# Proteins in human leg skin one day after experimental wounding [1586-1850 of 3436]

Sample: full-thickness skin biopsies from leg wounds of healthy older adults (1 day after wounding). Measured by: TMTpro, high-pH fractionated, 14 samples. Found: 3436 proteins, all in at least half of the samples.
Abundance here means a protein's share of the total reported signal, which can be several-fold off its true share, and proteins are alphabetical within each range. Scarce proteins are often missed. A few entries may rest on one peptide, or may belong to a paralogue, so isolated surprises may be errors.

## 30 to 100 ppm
ACADSB [P45954]
ACOT1 [Q86TX2]
ACTL6A [O96019]
ADPRS [Q9NX46]
AGA [P20933]
AIMP1 [Q12904]
AK4 [P27144]
ALDH1B1 [P30837]
ALYREF [Q86V81]
ANKFY1 [Q9P2R3]
AP2A2 [O94973]
ARF4 [P18085]
ARFIP1 [P53367]
ARGLU1 [Q9NWB6]
ARHGEF2 [Q92974]
ARHGEF7 [Q14155]
ARL3 [P36405]
ARL6IP1 [Q15041]
ATOX1 [O00244]
ATP1B1 [P05026]
ATP5MC1 [P05496]
ATP5ME [P56385]
ATP6V1H [Q9UI12]
BAG6 [P46379]
BDH2 [Q9BUT1]
BPI [P17213]
C1orf198 [Q9H425]
C4A [P0C0L4]
CAD [P27708]
CAPNS2 [Q96L46]
CAPS [Q13938]
CARHSP1 [Q9Y2V2]
CAV2 [P51636]
CBX1 [P83916]
CCDC93 [Q567U6]
CD151 [P48509]
CD47 [Q08722]
CDC42EP4 [Q9H3Q1]
CDV3 [Q9UKY7]
CHMP1A [Q9HD42]
CHMP4B [Q9H444]
CIAPIN1 [Q6FI81]
CLC [Q05315]
CLIC6 [Q96NY7]
COA6 [Q5JTJ3]
COL5A2 [P05997]
COPS2 [P61201]
COPS3 [Q9UNS2]
COPS6 [Q7L5N1]
COPZ1 [P61923]
CPN1 [P15169]
CPN2 [P22792]
CPSF6 [Q16630]
CREG1 [O75629]
CRELD2 [Q6UXH1]
CTBP2 [P56545]
CUTA [O60888]
CWC15 [Q9P013]
DAB2 [P98082]
DAZAP1 [Q96EP5]
DDRGK1 [Q96HY6]
DDX39A [O00148]
DEFA1 [P59665]
DHRS7 [Q9Y394]
DLAT [P10515]
DNM1 [Q05193]
DPY30 [Q9C005]
ECHDC1 [Q9NTX5]
ECI1 [P42126]
EHBP1L1 [Q8N3D4]
EIF2A [Q9BY44]
EIF3E [P60228]
EIF4A3 [P38919]
EIF5B [O60841]
EMILIN2 [Q9BXX0]
ENDOD1 [O94919]
EPB41L1 [Q9H4G0]
EWSR1 [Q01844]
FAM114A1 [Q8IWE2]
FAM120A [Q9NZB2]
FARSA [Q9Y285]
FCGRT [P55899]
FDX1 [P10109]
FNTA [P49354]
FUBP3 [Q96I24]
GBP1 [P32455]
GCA [P28676]
GET3 [O43681]
GLRX [P35754]
GLUL [P15104]
GMPR2 [Q9P2T1]
GMPS [P49915]
GNPDA2 [Q8TDQ7]
GOLGA6L6 [A8MZA4]
H2AZ2 [Q71UI9]
HABP2 [Q14520]
HIBADH [P31937]
HIBCH [Q6NVY1]
HMGA1 [P17096]
HMGCL [P35914]
HNRNPDL [O14979]
HSD17B12 [Q53GQ0]
HSPA4L [O95757]
IDE [P14735]
IFI30 [P13284]
IGF2R [P11717]
IGHV3-49 [A0A0A0MS15]
IGHV3-72 [A0A0B4J1Y9]
IGHV6-1 [A0A0B4J1U7]
IGKV3-11 [P04433]
IGKV3D-20 [A0A0C4DH25]
IGLV1-47 [P01700]
IGLV1-51 [P01701]
IGLV3-25 [P01717]
IGLV4-69 [A0A075B6H9]
IGLV7-46 [A0A075B6I9]
IGLV8-61 [A0A075B6I0]
IMPA2 [O14732]
IQGAP2 [Q13576]
ISOC2 [Q96AB3]
ISYNA1 [Q9NPH2]
ITGA2 [P17301]
ITGA3 [P26006]
ITIH5 [Q86UX2]
KIAA1217 [Q5T5P2]
KLC1 [Q07866]
LAMC2 [Q13753]
LBP [P18428]
LEMD2 [Q8NC56]
LETM1 [O95202]
LIN7C [Q9NUP9]
LMAN2 [Q12907]
LONP1 [P36776]
LRPPRC [P42704]
LYPLA2 [O95372]
MAP1S [Q66K74]
MATN2 [O00339]
MBP [P02686]
MCM3 [P25205]
MCTS1 [Q9ULC4]
MECP2 [P51608]
MIA3 [Q5JRA6]
MLEC [Q14165]
MMP8 [P22894]
MPST [P25325]
MT-CO2 [P00403]
MYBPC2 [Q14324]
MYH16 [Q9H6N6]
NAGA [P17050]
NAGLU [P54802]
NAXE [Q8NCW5]
NCF2 [P19878]
NDUFA4 [O00483]
NDUFA8 [P51970]
NEK9 [Q8TD19]
NHERF2 [Q15599]
NNMT [P40261]
NOP56 [O00567]
NQO1 [P15559]
NUP98 [P52948]
OPA1 [O60313]
OSTF1 [Q92882]
OXR1 [Q8N573]
P4HA1 [P13674]
PACSIN3 [Q9UKS6]
PAK2 [Q13177]
PDLIM3 [Q53GG5]
PECAM1 [P16284]
PEF1 [Q9UBV8]
PFDN1 [O60925]
PFKM [P08237]
PHLDB1 [Q86UU1]
PLCD1 [P51178]
PLIN2 [Q99541]
PNN [Q9H307]
PODN [Q7Z5L7]
PPIL1 [Q9Y3C6]
PPM1F [P49593]
PPP1R13L [Q8WUF5]
PPP1R2 [P41236]
PRG4 [Q92954]
PRKAR2B [P31323]
PRPF8 [Q6P2Q9]
PSIP1 [O75475]
PSMD14 [O00487]
PSMD5 [Q16401]
PSMD7 [P51665]
PTX3 [P26022]
PYM1 [Q9BRP8]
RAB21 [Q9UL25]
RAB35 [Q15286]
RAB3D [O95716]
RAB5B [P61020]
RAE1 [P78406]
RANBP2 [P49792]
RANBP3 [Q9H6Z4]
RBBP9 [O75884]
RELA [Q04206]
RHOG [P84095]
RNASE4 [P34096]
ROCK2 [O75116]
RPA2 [P15927]
RPL18 [Q07020]
RPL27 [P61353]
RPL37 [P61927]
RPL37A [P61513]
RPRD1B [Q9NQG5]
RPS26 [P62854]
RPS28 [P62857]
S100P [P25815]
SARS2 [Q9NP81]
SART3 [Q15020]
SCARB2 [Q14108]
SCGB1D2 [O95969]
SCGB2A2 [Q13296]
SEPTIN6 [Q14141]
SERPINB2 [P05120]
SERPINB4 [P48594]
SERPINB9 [P50453]
SF3A2 [Q15428]
SH3PXD2B [A1X283]
SHMT2 [P34897]
SIRPB1 [Q5TFQ8]
SLC12A2 [P55011]
SLC25A24 [Q6NUK1]
SLC25A6 [P12236]
SLC34A3 [Q8N130]
SLPI [P03973]
SNRPD2 [P62316]
SNTB2 [Q13425]
SNW1 [Q13573]
SNX27 [Q96L92]
SNX9 [Q9Y5X1]
SON [P18583]
SRSF11 [Q05519]
SSR1 [P43307]
SSR4 [P51571]
STAT5B [P51692]
STAT6 [P42226]
STT3A [P46977]
STXBP3 [O00186]
SUGT1 [Q9Y2Z0]
SUMF2 [Q8NBJ7]
SUMO4 [Q6EEV6]
TBC1D15 [Q8TC07]
TECR [Q9NZ01]
THBS3 [P49746]
TMED9 [Q9BVK6]
TMT1A [Q9H8H3]
TOR1AIP1 [Q5JTV8]
TSPO [P30536]
TTLL12 [Q14166]
TXN2 [Q99757]
TXNRD2 [Q9NNW7]
UBA6 [A0AVT1]
UBE2D3 [P61077]
UBE2M [P61081]
UBLCP1 [Q8WVY7]
VAMP3 [Q15836]
VAPB [O95292]
VBP1 [P61758]
VPS18 [Q9P253]
WNK1 [Q9H4A3]
YAP1 [P46937]
ZRANB2 [O95218]